Fatty acid composition of liver from wild-type C57BL/6J male mice

Livers from untreated wild-type male C57BL/6J mice, which ate plain dough pills as controls, were homogenized and extracted with methanol–chloroform. The lipid fatty acids were converted to methyl esters and measured by gas chromatography–mass spectrometry. The values cover total fatty acids, not free fatty acids alone.

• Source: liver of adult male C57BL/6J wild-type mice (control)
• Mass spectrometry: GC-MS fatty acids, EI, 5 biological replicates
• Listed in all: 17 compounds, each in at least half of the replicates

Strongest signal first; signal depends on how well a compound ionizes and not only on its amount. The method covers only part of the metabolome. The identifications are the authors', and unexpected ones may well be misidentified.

{"Rank": 1, "Molecule": "FA 16:0"}
{"Rank": 2, "Molecule": "FA 18:0"}
{"Rank": 3, "Molecule": "FA 18:2"}
{"Rank": 4, "Molecule": "FA 22:6"}
{"Rank": 5, "Molecule": "FA 20:4"}
{"Rank": 6, "Molecule": "FA 18:1"}
{"Rank": 7, "Molecule": "FA 20:5"}
{"Rank": 8, "Molecule": "FA 20:3"}
{"Rank": 9, "Molecule": "FA 22:0"}
{"Rank": 10, "Molecule": "FA 16:1"}
{"Rank": 11, "Molecule": "FA 22:1"}
{"Rank": 12, "Molecule": "FA 24:0"}
{"Rank": 13, "Molecule": "FA 24:1"}
{"Rank": 14, "Molecule": "FA 20:1"}
{"Rank": 15, "Molecule": "FA 20:0"}
{"Rank": 16, "Molecule": "FA 20:2"}
{"Rank": 17, "Molecule": "FA 18:3"}

Palmitic, stearic, linoleic, docosahexaenoic, arachidonic and oleic acids dominate, which is typical of liver phospholipids and triglycerides. Very-long-chain species such as 24:0 and 24:1 and alpha-linolenic acid (18:3) are minor.